== ppifb – Peptidyl-prolyl cis-trans isomerase, Danio rerio ==

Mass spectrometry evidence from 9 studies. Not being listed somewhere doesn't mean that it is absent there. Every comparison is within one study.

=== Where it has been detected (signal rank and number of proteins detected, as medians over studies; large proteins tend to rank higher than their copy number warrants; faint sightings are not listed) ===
atrium  #620 of 5300 (1 study)
ventricle  #650 of 5000 (1 study)
liver  #940 of 5200 (1 study)
larval trunk  #1100 of 5700 (1 study)
PAC2 cells  #1300 of 6400 (1 study)
embryo  #740 of 1500 (1 study)
heart atrium  #580 of 830 (1 study)
larva  #1900 of 6000 (1 study)
sperm  #2000 of 4700 (1 study)
eye  #1900 of 2700 (1 study)

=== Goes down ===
zebrafish PAC2 embryonic cell line cultured cells; day 28 (late stationary phase) vs day 4 (early exponential phase): 1.9× (n=3)